**Protein DJ-1 homolog C (DJ1C), Arabidopsis thaliana [Q8VY09]**

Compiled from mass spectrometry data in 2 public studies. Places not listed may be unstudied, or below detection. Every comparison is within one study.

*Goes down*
seeds of Arabidopsis thaliana accession Cvi-0 vs seeds of Arabidopsis thaliana accession Col-0; Cvi-0 vs Col-0, imbibed seeds, polysomal fraction: 8.8x (n=3)
Arabidopsis thaliana Col-0 plants; nitrogen starvation vs control with nitrogen: quantified only in control (n=4)
Arabidopsis thaliana plants; nitrogen starvation vs control with nitrogen, in atg5 knockout: 4.9x (n=4)